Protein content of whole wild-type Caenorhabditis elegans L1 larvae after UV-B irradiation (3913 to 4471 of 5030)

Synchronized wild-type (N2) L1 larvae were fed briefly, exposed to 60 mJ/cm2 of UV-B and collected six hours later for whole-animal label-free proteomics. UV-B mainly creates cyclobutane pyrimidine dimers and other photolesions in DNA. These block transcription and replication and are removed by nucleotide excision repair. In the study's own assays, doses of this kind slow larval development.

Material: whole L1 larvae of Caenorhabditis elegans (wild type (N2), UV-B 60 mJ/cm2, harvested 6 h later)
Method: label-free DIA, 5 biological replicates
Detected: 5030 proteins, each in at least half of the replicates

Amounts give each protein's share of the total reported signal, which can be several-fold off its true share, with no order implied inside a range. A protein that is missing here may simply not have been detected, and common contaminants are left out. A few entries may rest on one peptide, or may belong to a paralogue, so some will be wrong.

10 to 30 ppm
AMP-Activated protein Kinase Gamma subunit (aakg-4)
Amino Acid Transporter (aat-2)
ABHydrolase Domain containing homolog (abhd-12)
ABHydrolase Domain containing homolog (abhd-3.1)
Carboxylic ester hydrolase (ace-2)
ACyLtransferase-like (acl-5)
ACyLtransferase-like (acl-8)
Asparagine Linked Glycosylation (ALG) homolog, Nematode (algn-13)
Ammonium transporter (amt-4)
AdaPTin or adaptin-related protein (apt-9)
ARRestin Domain protein (arrd-6)
Calponin-homology (CH) domain-containing protein (aspm-1)
Ig-like domain-containing protein (avr-15)
GPN-loop GTPase 2 (B0207.6)
LIn-8 Domain containing (B0454.9)
Mammalian BCL (B cell lymphoma) gene homologs (bcl-11)
Ankyrin repeat domain-containing protein (C01F1.6)
Sensitive to high expression protein 9, mitochondrial (C01H6.8)
GSKIP domain-containing protein (C06A12.3)
DeHydrogenases, Short chain (C06E4.3)
Probable oligoribonuclease (C08B6.8)
DUF676 domain-containing protein (C09D4.4)
Uncharacterized protein C09E9.1 (C09E9.1)
Neuropeptide-Like Protein (C09G1.5)
C09G4.4 protein (C09G4.4)
DOMON domain-containing protein (C13B4.1)
CUB-like domain-containing protein (C14C11.4)
Putative sarcosine oxidase (C15B12.1)
Ribonuclease P protein subunit p29 (C15C6.4)
PeriCentriolar MatriX Deficient (C17D12.7)
CNDH2_C domain-containing protein (C17H11.2)
Neuropeptide-Like Protein (C18A11.2)
Uncharacterized protein (C18D11.1)
LisH domain-containing protein (C23F12.4)
Carboxylesterase type B domain-containing protein (C23H4.3)
SNF2 N-terminal domain-containing protein (C25F9.5)
G protein (C26D10.6)
RBR-type E3 ubiquitin transferase (C27A12.6)
NAD-dependent epimerase/dehydratase domain-containing protein (C27D8.4)
histone acetyltransferase (C29F9.6)
ATPase N2B (C30F12.2)
CCDC93 N-terminal domain-containing protein (C31E10.5)
CCDC93 N-terminal domain-containing protein (C31E10.6)
CUB-like domain-containing protein (C32H11.3)
Uncharacterized protein (C36B1.11)
Next to BRCA1 central domain-containing protein (C36E6.2)
Glutamyl-tRNA(Gln) amidotransferase subunit B, mitochondrial (C39B5.6)
PAP2_C domain-containing protein (C42C1.12)
Epoxide hydrolase (C45B11.6)
DUF1874 domain-containing protein (C47E12.13)
Chondroitin sulfate proteoglycan 4 (C48E7.6)
Telo_bind domain-containing protein (C49A9.2)
CUB_2 domain-containing protein (C49C3.9)
Glycosyltransferase family 92 protein (C49G7.10)
Uncharacterized protein (C50B8.6)
Methyltransferase-like protein 13 (C52B9.8)
Fibronectin type-III domain-containing protein (C53A5.13)
E3 ubiquitin-protein ligase (C55A6.1)
CALmodulin related genes (cal-4)
Calsyntenin-1 (casy-1)
Cation transporting ATPase (catp-1)
Conserved Coiled-Coil Protein (cccp-1)
Vacuolar fusion protein CCZ1 homolog (ccz-1)
Cell death abnormality protein 12 (ced-12)
CED-5 (ced-5)
ERCC4 domain-containing protein (CELE_D1025.1)
T20D4.11-like domain-containing protein (CELE_D1086.8)
MARVEL domain-containing protein (CELE_D2005.6)
Acyl-CoA thioesterase-like C-terminal domain-containing protein (CELE_D2021.4)
C2 domain-containing protein (CELE_D2023.3)
Uncharacterized protein (CELE_E01G6.2)
non-specific serine/threonine protein kinase (CELE_E02H4.6)
BPH_3 domain-containing protein (CELE_F08B6.1)
LTD domain-containing protein (CELE_F10C1.8)
alpha-1,2-Mannosidase (CELE_F10C2.5)
SXP/RAL-2 family protein Ani s 5-like cation-binding domain-containing protein (CELE_F13E9.14)
Major facilitator superfamily (MFS) profile domain-containing protein (CELE_F17C11.12)
F-box domain-containing protein (CELE_F17C8.3)
DUF4149 domain-containing protein (CELE_F21F3.6)
F-box domain-containing protein (CELE_F25E5.5)
Tnp_DDE_dom domain-containing protein (CELE_F26E4.2)
VPS35 endosomal protein sorting factor-like (CELE_F26G1.1)
DUF4316 domain-containing protein (CELE_F26G1.2)
Protein quiver (CELE_F28A12.3)
Transmembrane protein 242 (CELE_F28D9.4)
Protein-lysine N-methyltransferase CELE_F29B9.1 (CELE_F29B9.1)
PAP-associated domain-containing protein (CELE_F31C3.2)
VWFD domain-containing protein (CELE_F32B5.7)
FMRF-Like Peptide (CELE_F32H5.3)
Neuropeptide (CELE_F33D11.8)
Uncharacterized protein (CELE_F34H10.3)
Malate dehydrogenase (CELE_F36A2.3)
Sushi domain-containing protein (CELE_F36H2.3)
TIL domain-containing protein (CELE_F36H9.4)
Uncharacterized protein (CELE_F38B2.2)
GATOR2 complex protein MIO zinc-ribbon like domain-containing protein (CELE_F39C12.1)
ANAPC4_WD40 domain-containing protein (CELE_F39H12.2)
Gamma-glutamylcyclotransferase family protein (CELE_F42A10.9)
Histone deacetylase domain-containing protein (CELE_F43G6.17)
MIF4G domain-containing protein (CELE_F44A2.5)
Branchpoint-bridging protein (CELE_F45D3.2)
LisH domain-containing protein (CELE_F46B6.5)
Serine/threonine-protein phosphatase 4 regulatory subunit 4 (CELE_F46C5.6)
RNA (guanine-9-)-methyltransferase domain-containing protein 1 (CELE_F46F11.10)
F-box associated domain-containing protein (CELE_F53A2.9)
TIL domain-containing protein (CELE_F53C11.9)
Uncharacterized protein (CELE_F54D10.5)
EF-hand domain-containing protein (CELE_F55A11.1)
Ovule protein (CELE_F55A4.7)
BTB domain-containing protein (CELE_F56F11.2)
Uncharacterized protein (CELE_F59B8.1)
Haloacid dehalogenase-like hydrolase domain-containing protein 3 (CELE_K01G5.10)
Glycerol-3-phosphate phosphatase (CELE_K02D10.1)
EF-hand domain-containing protein (CELE_K03A1.4)
Fucose pyrophosphorylase domain-containing protein (CELE_K03H1.13)
SAM domain-containing protein (CELE_K04C1.2)
TransThyretin-Related family domain (CELE_K04F1.9)
Armadillo repeat-containing protein 1 (CELE_K05C4.7)
SLC41A/MgtE integral membrane domain-containing protein (CELE_K07H8.2)
LIn-8 Domain containing (CELE_K08A2.4)
Haloacid dehalogenase-like hydrolase domain-containing protein 2 (CELE_K08B12.3)
T20D4.11-like domain-containing protein (CELE_K09H9.5)
BPTI/Kunitz inhibitor domain-containing protein (CELE_K11D12.11)
Pyroglutamyl-peptidase 1 (CELE_M04C9.1)
Major sperm protein (CELE_M199.2)
Flo11 domain-containing protein (CELE_M28.10)
Phenazine biosynthesis-like domain-containing protein (CELE_R02D1.2)
Mediator of RNA polymerase II transcription subunit 27 (CELE_R09F10.3)
DUF148 domain-containing protein (CELE_R13A1.5)
Carboxylesterase type B domain-containing protein (CELE_R173.3)
CUE domain-containing protein (CELE_T03D3.5)
F-box associated domain-containing protein (CELE_T05H4.15)
Glycosyltransferase family 92 protein (CELE_T06A1.5)
P53 and DNA damage-regulated protein 1 (CELE_T07D4.5)
RRM domain-containing protein (CELE_T07F10.3)
Torsin-1B (CELE_T09B4.2)
RNase H type-1 domain-containing protein (CELE_T09F3.5)
Fungal lipase-type domain-containing protein (CELE_T10B5.7)
Double-strand telomeric DNA-binding proteins 2 (CELE_T12E12.3)
PQ-loop repeat-containing protein 1 (CELE_T19A6.1)
Thioredoxin domain-containing protein (CELE_T20D4.7)
Leucine zipper protein 1 (CELE_T20F10.2)
Amidinotransferase (CELE_T22B7.3)
UBR-type domain-containing protein (CELE_T22C1.1)
Carboxylesterase type B domain-containing protein (CELE_T22D1.11)
Uncharacterized protein (CELE_T23F2.2)
Secreted protein (CELE_T26C5.4)
DM13 domain-containing protein (CELE_W01C8.5)
N-acetyllactosamine synthase (CELE_W02B12.11)
non-specific serine/threonine protein kinase (CELE_W04B5.5)
ANK_REP_REGION domain-containing protein (CELE_W05H9.4)
DapB_N domain-containing protein (CELE_W07A12.8)
Endoplasmic reticulum-Golgi intermediate compartment protein 1 (CELE_Y102A11A.6)
Piwi domain-containing protein (CELE_Y104H12D.2)
Pre-mRNA-splicing factor 38 (CELE_Y108G3AL.2)
C2H2-type domain-containing protein (CELE_Y111B2A.10)
Mitochondrial cytochrome c oxidase subunit VIc/VIIs domain-containing protein (CELE_Y111B2A.2)
Retrotransposon gag protein (CELE_Y37E11AL.3)
Transmembrane protein (CELE_Y37H2A.14)
E3 ubiquitin-protein ligase RNF170 (CELE_Y38F1A.2)
Complex I assembly factor TIMMDC1, mitochondrial (CELE_Y38F2AR.3)
Dauer Up-Regulated (CELE_Y39H10A.1)
Beta'-coat protein (CELE_Y41C4A.32)
methylated diphthine methylhydrolase (CELE_Y43F4B.9)
T20D4.11-like domain-containing protein (CELE_Y43F8B.11)
Cilia- and flagella-associated protein 157 (CELE_Y45G5AM.7)
R3H-associated N-terminal domain-containing protein (CELE_Y46G5A.18)
DNA polymerase (CELE_Y47D3A.29)
Pre-rRNA-processing protein Ipi1 N-terminal domain-containing protein (CELE_Y48A6C.4)
Geranylgeranyl transferase type-1 subunit beta (CELE_Y48E1B.3)
Myotubularin phosphatase domain-containing protein (CELE_Y48G1C.10)
Anaphase-promoting complex subunit 10 (CELE_Y48G1C.12)
Conserved oligomeric Golgi complex subunit 7 (CELE_Y49E10.21)
Survival of motor neuron-related-splicing factor 30 (CELE_Y50D4C.3)
phosphorylase kinase (CELE_Y50D7A.3)
Major facilitator superfamily (MFS) profile domain-containing protein (CELE_Y51A2D.18)
GTP-binding protein GEM (CELE_Y52B11A.4)
Major facilitator superfamily (MFS) profile domain-containing protein (CELE_Y53G8AR.7)
ATP synthase subunit s-like protein (CELE_Y53G8AR.8)
PPM-type phosphatase domain-containing protein (CELE_Y54F10BM.1)
DUF148 domain-containing protein (CELE_Y54G2A.32)
BMERB domain-containing protein (CELE_Y54G2A.41)
ASD2 domain-containing protein (CELE_Y55B1AL.1)
Ubiquitin carboxyl-terminal hydrolase (CELE_Y55F3AM.9)
Copper transport protein (CELE_Y58A7A.1)
Transcellular chaperone signaling (X)cross tissue (CELE_Y61A9LA.11)
MARVEL domain-containing protein (CELE_Y66D12A.24)
E3 ubiquitin-protein ligase ZNRF1 (CELE_Y71F9AL.10)
Aminotran_5 domain-containing protein (CELE_Y71H2B.5)
AB hydrolase-1 domain-containing protein (CELE_Y73C8B.2)
Carboxylesterase type B domain-containing protein (CELE_Y75B8A.3)
Low molecular weight phosphotyrosine protein phosphatase (CELE_Y94H6A.7)
Pleckstrin homology domain-containing family G member 7 (CELE_Y95B8A.12)
Carboxylesterase type B domain-containing protein (CELE_ZC376.1)
alpha-1,2-Mannosidase (CELE_ZC506.1)
Uncharacterized protein (CELE_ZK1067.3)
Phage tail protein (CELE_ZK1127.13)
Uncharacterized protein (CELE_ZK1193.2)
ANK_REP_REGION domain-containing protein (CELE_ZK792.4)
SXP/RAL-2 family protein Ani s 5-like cation-binding domain-containing protein (CELE_ZK822.4)
Calcineurin-like EF-Hand Protein Family member (chpf-2)
CKI family (Cyclin-dependent Kinase Inhibitor) (cki-2)
C-type LECtin (clec-10)
C-type LECtin (clec-187)
Chloride channel protein (clh-5)
COLlagen (col-107)
COLlagen (col-42)
Transgelin (cpn-2)
CoPiNe domain protein, Atypical (cpna-4)
Chromosome-Segregation and RNAi deficient (csr-1)
CU (Copper) ATPase (cua-1)
Polycystin cation channel PKD1/PKD2 domain-containing protein (cup-5)
Insulin-like receptor (daf-2)
Smad protein daf-8 (daf-8)
Aspartyl(D) Amino-acyl tRNA Synthetase (dars-2)
DAF-16/FOXO Controlled, germline Tumor affecting (dct-11)
WASH complex subunit homolog 1 (ddl-2)
Delta(24)-sterol reductase homolog dhcr-24 (dhcr-24)
Palmitoyltransferase (dhhc-10)
DeHydrogenases, Short chain (dhs-4)
DICE1 (Deleted In Cancer) homolog (dic-1)
DM (Doublesex/MAB-3) Domain family (dmd-6)
DNaJ domain (Prokaryotic heat shock protein) (dnj-18)
Dipeptidyl Peptidase Four (IV) family (dpf-7)
Zinc finger protein dpff-1 (dpff-1)
Dietary restriction over expressed (droe-4)
Dystrobrevin-1 (dyb-1)
Uncharacterized protein (egl-15)
Voltage-dependent L-type calcium channel subunit alpha (egl-19)
Enhancer of Glp-One (Glp-1) (ego-1)
Ectonucleotide pyrophosphatase/phosphodiesterase C27A7.1 (enpp-1)
Fibrinogen C-terminal domain-containing protein (ensh-1)
EOR-2 (eor-2)
Uncharacterized WD repeat-containing protein F47D12.9 (F47D12.9)
Delta(12) fatty acid desaturase fat-2 (fat-2)
Fatty acid 2-hydroxylase (fath-1)
F-box A protein (fbxa-105)
F-box A protein (fbxa-166)
F-box A protein (fbxa-19)
F-box A protein (fbxa-38)
F-box A protein (fbxa-80)
FIP (Fungus-Induced Protein) Related (fipr-23)
FMRF-Like Peptide (flp-28)
FERM domain (Protein4.1-ezrin-radixin-moesin) family (frm-10)
FERM domain (Protein4.1-ezrin-radixin-moesin) family (frm-7)
GEX Interacting protein (gei-1)
GLutamiNe synthetase (Glutamate-ammonia ligase) (gln-5)
GLutamiNe synthetase (Glutamate-ammonia ligase) (gln-6)
HAT C-terminal dimerisation domain-containing protein (gon-14)
Glutathione S-Transferase (gst-23)
HoloCentric chromosome binding Protein (hcp-2)
Histone deacetylase (hda-5)
Uncharacterized protein (hpo-12)
Amine oxidase domain-containing protein (hpo-15)
CC domain-containing protein (hpo-26)
Major sperm protein (hpo-28)
Heat Shock Protein (hsp-12.3)
IG (Immunoglobulin), EGF and transmmembrane domain (igeg-1)
Inhibitor of growth protein (ing-3)
Innexin-11 (inx-11)
Intracellular phospholipase A2 (ipla-2)
KNL (Kinetochore null) Binding Protein (kbp-1)
KNL (Kinetochore null) Binding Protein (kbp-2)
NF-kappa-B inhibitor-interacting Ras-like protein (kbrl-1)
Kinesin-like protein (klp-4)
Beta-LACTamase domain containing (lact-5)
LiPocalin-Related protein (lpr-2)
1D304 (lron-11)
ING family member lsy-13 (lsy-13)
LYSosomal Trafficking regulator protein (lyst-1)
Membrane Associated Acyl-CoA binding protein (maa-1)
Melanoma-Associated-antiGEn homolog (mage-1)
MATH (Meprin-associated Traf homology) domain containing (math-24)
Dual specificity tyrosine-phosphorylation-regulated kinase mbk-2 (mbk-2)
MeDiaTor (mdt-27)
Mediator of RNA polymerase II transcription subunit 31 (mdt-31)
MEF2 transcription factor homolog (mef-2)
MEthylTransferase Like (metl-2)
MIZ-type zinc finger putative transcription factor (miz-1)
MaLonyl CoA Decarboxylase (mlcd-1)
MSH (MutS Homolog) family (msh-2)
MSH (MutS Homolog) family (msh-6)
Neurabin-1 (nab-1)
Transmembrane protein NDG-4 (ndg-4)
Nuclear hormone receptor family member nhr-12 (nhr-12)
Nuclear Hormone Receptor family (nhr-17)
Nuclear hormone receptor family member nhr-66 (nhr-66)
Neuropeptide-Like Protein (nlp-55)
Nuclear Pore complex Protein (npp-25)
O-ACyltransferase homolog (oac-20)
One IG domain (oig-5)
ORC (Origin Recognition Complex) subunit (orc-5)
Purple acid phosphatase (papl-1)
Probable 3',5'-cyclic phosphodiesterase pde-1 (pde-1)
Pigment dispersing factor homolog pdf-1 (pdf-1)
P-GlycoProtein related (pgp-4)
Protease Inhibitor I2 (Two) (piit-1)
PhosphatidylInositol Transfer Protein family (pitp-1)
Prion-like-(Q/N-rich)-domain-bearing protein (pqn-37)
D-tyrosyl-tRNA(Tyr) deacylase (pqn-68)
PSF (Yeast Partner of Sld Five) conserved replication factor, GINS complex (psf-3)
PaTched Related family (ptr-5)
RAB family (rab-21)
Regulator of G protein Signaling (rgs-2)
RICTOR_N domain-containing protein (rict-1)
SCAVenger receptor (CD36 family) related (scav-2)
Phospholipid scramblase (scrm-4)
Zinc finger protein sdc-1 (sdc-1)
SEcretin/class B GPCR (seb-3)
SAPK/ERK kinase (sek-3)
Spalt-like protein sem-4 (sem-4)
Secreted Frizzled-Related Protein (sfrp-1)
SURF1-like protein (sft-1)
SHaL family of potassium channels (shl-1)
SyNapsiN (snn-1)
Probable small nuclear ribonucleoprotein Sm D1 (snr-3)
UBA domain-containing protein (spe-48)
SUppressor of activated let-60 Ras (sur-7)
Synaptogenesis protein syg-1 (syg-1)
TAF (TBP-associated transcription factor) family (taf-7.2)
Dol-P-Glc:Glc(2)Man(9)GlcNAc(2)-PP-Dol alpha-1,2-glucosyltransferase (tag-179)
Hemimethylated DNA-binding domain-containing protein (tag-229)
Costars domain-containing protein (tag-243)
Sjogren's Syndrome Nuclear Autoantigen (tag-261)
Poly [ADP-ribose] polymerase tankyrase (tank-1)
TBC (Tre-2/Bub2/Cdc16) domain family (tbc-16)
Rab GTPase-activating protein tbc-8 (tbc-8)
Probable tyrosyl-DNA phosphodiesterase (tdpo-1)
Teneurin-1 (ten-1)
Similar to Transporter Of divalent Cations (toc-1)
Twenty One u-rna (21U-RNA) biogenesis Fouled Up (tofu-5)
Protein tsct-1 (tsct-1)
TransThyretin-Related family domain (ttr-22)
UBiquitin Conjugating enzyme (ubc-26)
UNC-76 (unc-76)
WHiTe (Drosophila) related ABC transporter (wht-7)
XPA (Xeroderma pigmentosum comp grp A) related (xpa-1)
(Xeroderma Pigmentosum group F) DNA repair gene homolog (xpf-1)
Zrt (ZRT), Irt-(IRT-) like Protein Transporter (zipt-20)
Zinc finger putative Transcription Factor family (ztf-27)
Zinc finger protein ztf-6 (ztf-6)

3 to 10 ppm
Fatty Acid CoA Synthetase family (acs-2)
ADiPose (Drosophila obesity gene) Related (adpr-1)
Activator of G protein Signalling (ags-3)
ARRestin Domain protein (arrd-19)
Autophagy-related protein 9 (atg-9)
AVEugle (Drosophila eye differentiation) homolog (ave-1)
TIL domain-containing protein (B0238.12)
Insulin/EGF-Receptor L Domain protein (B0393.9)
Pecanex-like protein (B0511.12)
Bromodomain adjacent to zinc finger domain protein 2 (baz-2)
Dual oxidase 1 (bli-3)
BTB (Broad/complex/Tramtrack/Bric a brac) domain protein (btb-9)
Uncharacterized protein (C01A2.2)
SCP domain-containing protein (C04C11.1)
EGF-like domain-containing protein (C05D12.3)
Nucleotid_trans domain-containing protein (C06B8.2)
Major facilitator superfamily (MFS) profile domain-containing protein (C06H5.6)
Sodium-and chloride-dependent glycine transporter 2 (C09E8.1)
DUF3456 domain-containing protein (C11H1.7)
JAKMIP_CC3 domain-containing protein (C14H10.2)
Alpha-1,6-mannosyl-glycoprotein 2-beta-N-acetylglucosaminyltransferase (C16D9.4)
Phage protein (C25F9.16)
Uncharacterized protein (C25H3.11)
DeHydrogenases, Short chain (C30G12.2)
Shootin-1 (C33D9.8)
Coiled-coil domain-containing protein 174 (C37A2.8)
Neuronal small secreted protein (C39D10.2)
Cysteine/serine-rich nuclear protein N-terminal domain-containing protein (C41D11.3)
Carboxylesterase type B domain-containing protein (C42D4.2)
Rhoptry protein (C44C10.11)
Integral membrane protein (C46C11.3)
Dymeclin (C47D12.2)
Protein kinase domain-containing protein (C49C3.10)
Uncharacterized protein (C50E3.12)
NARG2_C domain-containing protein (C55A6.10)
HTH OST-type domain-containing protein (CELE_D1081.7)
SWEET sugar transporter (CELE_DY3.8)
ZZ-type domain-containing protein (CELE_F02C12.1)
Rab-like protein 6 (CELE_F08G12.1)
CID domain-containing protein (CELE_F11E6.7)
NAD-dependent epimerase/dehydratase domain-containing protein (CELE_F13D11.4)
Adenylate kinase isoenzyme 5 (CELE_F13E6.2)
AF4/FMR2 family member lilli (CELE_F14D7.2)
Ribonuclease H2 subunit B wHTH domain-containing protein (CELE_F21D5.6)
BTB domain-containing protein (CELE_F25E5.1)
DUF2147 domain-containing protein (CELE_F27E5.7)
PPM-type phosphatase domain-containing protein (CELE_F33G12.6)
UPAR/Ly6 domain-containing protein (CELE_F36H9.7)
Trifunctional purine biosynthetic protein adenosine-3 (CELE_F38B6.4)
G-protein coupled receptors family 3 profile domain-containing protein (CELE_F39B2.8)
CBFD_NFYB_HMF domain-containing protein (CELE_F42A9.8)
KIF-binding protein (CELE_F47G3.3)
FTH domain-containing protein (CELE_F52B11.5)
Peptidase_M10 domain-containing protein (CELE_F52H2.5)
DUF19 domain-containing protein (CELE_F53A2.1)
Thioredoxin domain-containing protein (CELE_F53F4.12)
MADF domain-containing protein (CELE_F54D10.3)
RNA helicase (CELE_F57B9.3)
T20D4.11-like domain-containing protein (CELE_F59E11.5)
Uncharacterized protein (CELE_H41C03.3)
MARVEL domain-containing protein (CELE_K04G2.9)
MATH domain-containing protein (CELE_K05F6.10)
LIn-8 Domain containing (CELE_K08A2.1)
Uncharacterized protein (CELE_K08C7.4)
CUB domain-containing protein (CELE_K08D8.4)
Leucine-rich repeat domain-containing protein (CELE_K08E7.8)
AAA+ ATPase domain-containing protein (CELE_K08F4.1)
Fungal lipase-type domain-containing protein (CELE_K11E4.1)
CUB_2 domain-containing protein (CELE_K11H12.11)
Activin_recp domain-containing protein (CELE_K12B6.9)
Uncharacterized protein (CELE_M03F8.6)
Exonuclease domain-containing protein (CELE_R02D3.8)
UPF0496 protein (CELE_R09A1.3)
riboflavin kinase (CELE_R10H10.6)
Protein kinase domain-containing protein (CELE_T01G5.1)
MFS domain-containing protein (CELE_T01H3.3)
TNFR-Cys domain-containing protein (CELE_T02C5.1)
DREV methyltransferase (CELE_T03G11.6)
Cytochrome c oxidase assembly protein COX14 (CELE_T07A9.15)
DSBA-like thioredoxin domain-containing protein (CELE_T07E3.3)
GPI inositol-deacylase (CELE_T19B10.8)
Uncharacterized protein (CELE_T20F10.5)
Phorbol-ester/DAG-type domain-containing protein (CELE_T27A3.7)
Major facilitator superfamily (MFS) profile domain-containing protein (CELE_T27D12.1)
Uncharacterized protein (CELE_T27F6.7)
aralkylamine N-acetyltransferase (CELE_W02D7.5)
BAAT/acyl-CoA thioester hydrolase protein (CELE_W03D8.8)
Nucleoside-diphosphate kinase (CELE_W04E12.7)
Activin_recp domain-containing protein (CELE_Y106G6D.8)
Neuropeptide-Like Protein (CELE_Y113G7A.15)
F-box domain-containing protein (CELE_Y17G7B.8)
Cytochrome c oxidase assembly factor 5 (CELE_Y18D10A.16)
LITAF domain-containing protein (CELE_Y22D7AL.15)
DUF19 domain-containing protein (CELE_Y34B4A.5)
GPS domain-containing protein (CELE_Y37E11AL.6)
Uncharacterized protein (CELE_Y39A3CL.7)
Protein kinase domain-containing protein (CELE_Y39G8B.5)
Vitelline membrane outer layer protein 1 (CELE_Y40B10B.1)
SNF2 N-terminal domain-containing protein (CELE_Y43F8B.14)
CUB_2 domain-containing protein (CELE_Y46D2A.2)
Alpha-ketoglutarate-dependent dioxygenase AlkB-like domain-containing protein (CELE_Y46G5A.35)
tRNA:m(4)X modification enzyme TRM13 (CELE_Y49A3A.3)
Acyltransferase (CELE_Y53G8B.2)
Extracellular protein (CELE_Y54G2A.76)
DUF1279 domain-containing protein (CELE_Y56A3A.22)
Nucleotide-diphospho-sugar transferase domain-containing protein (CELE_Y57G11C.31)
Ribonuclease P protein subunit p20 (CELE_Y62E10A.2)
Peptidase M3A/M3B catalytic domain-containing protein (CELE_Y67H2A.7)
NADH dehydrogenase [ubiquinone] 1 beta subcomplex subunit 7 (CELE_Y71F9B.13)
Methylmalonic aciduria and homocystinuria type D homolog, mitochondrial (CELE_Y76A2B.5)
Protein-tyrosine-phosphatase (CELE_Y80D3A.8)
WW domain-containing protein (CELE_Y92H12BM.1)
DH domain-containing protein (CELE_ZC455.1)
tRNA N(3)-methylcytidine methyltransferase (CELE_ZK1058.5)
R3H domain-containing protein (CELE_ZK121.2)
RING-type domain-containing protein (CELE_ZK1240.2)
E5b protein (CELE_ZK154.6)
Cation efflux protein cytoplasmic domain-containing protein (CELE_ZK185.5)
RNA_ligase domain-containing protein (CELE_ZK287.7)
Transmembrane protein (CELE_ZK688.11)
S1 motif domain-containing protein (CELE_ZK973.1)
CHromatin Assembly Factor (chaf-2)
C-type LECtin (clec-1)
C-type LECtin (clec-15)
C-type LECtin (clec-264)
C-type LECtin (clec-48)
C-type LECtin (clec-61)
Chloride channel protein (clh-6)
Tubulin-specific chaperone cofactor E-like protein (coel-1)
Cuticle collagen 2 (col-2)
Tyrosine-protein kinase csk-1 (csk-1)
CUTiclin-Like (cutl-11)
CWF19-like protein 2 homolog (cwf-19L2)
CYtochrome P450 family (cyp-32b1)
Death-associated protein kinase dapk-1 (dapk-1)
DeHydroCholesterol Reductase (dhcr-7)
Palmitoyltransferase (dhhc-1)
Palmitoyltransferase (dhhc-3)
Zinc finger DHHC domain-containing protein 4 (dhhc-4)
DM (Doublesex/MAB-3) Domain family (dmd-7)
DnaJ homolog dnj-2 (dnj-2)
E2F-like (Mammalian transcription factor) (efl-2)
Enhanced Olfactory Learning (eol-1)
BTB domain-containing protein (exp-2)
F-box A protein (fbxa-30)
F-box A protein (fbxa-31)
Peptidylprolyl isomerase (fkb-7)
FMRF-Like Peptide (flp-15)
GEX Interacting protein (gei-6)
GLoBin related (glb-11)
Uncharacterized protein (gon-2)
Histone deacetylase (hda-6)
Cadherin-related hmr-1 (hmr-1)
Chitin synthase (hpo-3)
Remorin_C domain-containing protein (hpo-32)
INSulin related (ins-10)
Intracelllar PhosphoLipase A family (ipla-3)
Serine/threonine-protein kinase/endoribonuclease ire-1 (ire-1)
KNL (Kinetochore null) Binding Protein (kbp-4)
Kinesin-like protein klp-3 (klp-3)
Protein lev-9 (lev-9)
LIR-2B protein (lir-2)
LAMP (Lysosome-associated membrane protein) homolog (lmp-2)
Lateral Signaling Target (lst-6)
MAternally affected Uncoordination (mau-8)
MonoCarboxylate Transporter family (mct-2)
rRNA N(6)-adenosine-methyltransferase metl-5 (metl-5)
Probable metabotropic glutamate receptor mgl-1 (mgl-1)
Molybdenum cofactor biosynthesis protein moc-5 (moc-5)
Phosphatidylinositol-3,5-bisphosphate 3-phosphatase MTMR6 (mtm-6)
N-acyl-phosphatidylethanolamine-hydrolyzing phospholipase D 1 (nape-1)
Nuclear factor I family protein (nfi-1)
Neuropeptide-like protein nlp-8 (nlp-8)
Chloride channel CLIC-like protein 1 (ooc-3)
OTUBain deubiquitylating protease homolog (otub-4)
GDP-fucose protein O-fucosyltransferase 2 (pad-2)
Progestin and AdipoQ Receptor family (paqr-2)
Poly(ADP-ribose) glycohydrolase 1 (parg-1)
Protein disulfide-isomerase 1 (pdi-1)
E3 ubiquitin-protein ligase parkin (pdr-1)
Pha-1 protein (pha-1)
PaNtothenate Kinase (pnk-4)
PIP Kinase (ppk-3)
Zinc finger transcription factor pqm-1 (pqm-1)
Prion-like-(Q/N-rich)-domain-bearing protein (pqn-94)
DNA primase large subunit (pri-2)
Bifunctional arginine demethylase and lysyl-hydroxylase psr-1 (psr-1)
Putative DNA topoisomerase 2, mitochondrial (R05D3.12)
RaB GAP related (rbg-3)
Rab-11 Family Interacting-Protein (rfip-1)
Rho GTPase Activating protein (rga-6)
(Reactive Oxygen species MOdulator) homolog (romo-1)
SCAVenger receptor (CD36 family) related (scav-6)
Vesicle transport protein (sftd-3)
SLC (SoLute Carrier) homolog (slc-17.1)
ATP-dependent RNA helicase DHX34 (smgl-2)
Sorting nexin-17 homolog (snx-17)
Mediator of RNA polymerase II transcription subunit 1.1 (sop-3)
Son of sevenless homolog (sos-1)
Myosin motor domain-containing protein (spe-15)
SPINster (Drosophila lysosomal permease) homolog (spin-2)
Spermathecal Physiology Variant (spv-1)
Serpentine Receptor, class W (srw-86)
Suppressor of Stomatin mutant Uncoordination (ssu-2)
Protein SWAP (swp-1)
TAF (TBP-associated transcription factor) family (taf-13)
TAF (TBP-associated transcription factor) family (taf-6.2)
Dwarfin sma (tag-68)
Tandem Array expression Modifier (tam-1)
Tubulin alpha chain (tba-6)
TBC (Tre-2/Bub2/Cdc16) domain family (tbc-13)
TransformIng Growth factor beta family (tig-2)
TRansport Protein Particle (trpp-9)
TetraSPanin family (tsp-10)
VAMP (Vesicle Associated Membrane Protein) homolog (vamp-7)
Vesicular PolyAmine Transporter (vpat-1)
WHiTe (Drosophila) related ABC transporter (wht-2)
COA8 family protein Y39B6A.34, mitochondrial (Y39B6A.34)